Title: Msb2p (MSB2), Candida albicans [A0A1D8PGF8]

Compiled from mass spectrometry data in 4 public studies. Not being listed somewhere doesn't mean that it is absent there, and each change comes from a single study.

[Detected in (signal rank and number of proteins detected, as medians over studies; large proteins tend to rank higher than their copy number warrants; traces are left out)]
* cultured cells: rank 1900 of 3600 (3 studies, 1300 to 2100)

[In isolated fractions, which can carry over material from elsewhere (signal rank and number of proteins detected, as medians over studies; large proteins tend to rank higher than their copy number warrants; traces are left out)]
* biofilm, extracellular vesicles: rank 89 of 400 (1 study)

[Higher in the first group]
* YNB-NAG vs YNB minimal medium [Candida albicans SC5314 cells]: 2.9-fold (n=4)
* Lee medium vs YNB minimal medium [Candida albicans SC5314 cells]: 3.9-fold (n=4)